# TG 16:1_35:3

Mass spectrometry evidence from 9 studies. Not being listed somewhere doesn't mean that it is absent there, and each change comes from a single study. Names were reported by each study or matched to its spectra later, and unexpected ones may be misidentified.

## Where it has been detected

blood plasma (Homo sapiens)  3 studies
blood serum (Homo sapiens)  1 study
umbilical cord blood plasma (Homo sapiens)  1 study
MCF-7 cells (Homo sapiens)  1 study
T-47D cells (Homo sapiens)  1 study
A549 cells (Homo sapiens)  1 study
liver (Mus musculus)  1 study

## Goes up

bone marrow-derived macrophages from male C57BL/6J mice | TLR2 ligand (48 h) vs no ligand, both preloaded with acetylated LDL | 2.2x (n=4)
bone marrow-derived macrophages from male C57BL/6J mice | TLR3 ligand (48 h) vs no ligand, both preloaded with acetylated LDL | 3.5x (n=4)
bone marrow-derived macrophages from male C57BL/6J mice | TLR4 ligand (48 h) vs no ligand, both preloaded with acetylated LDL | 7.2x (n=4)
bone marrow-derived macrophages from male C57BL/6J mice | TLR7 ligand (48 h) vs no ligand, both preloaded with acetylated LDL | 9.5x (n=4)
bone marrow-derived macrophages from male C57BL/6J mice | TLR9 ligand (48 h) vs no ligand, both preloaded with acetylated LDL | 3.3x (n=4)
human MCF-7 breast cancer cells | giredestrant plus palbociclib (7 days) vs DMSO | 1.9x (n=4)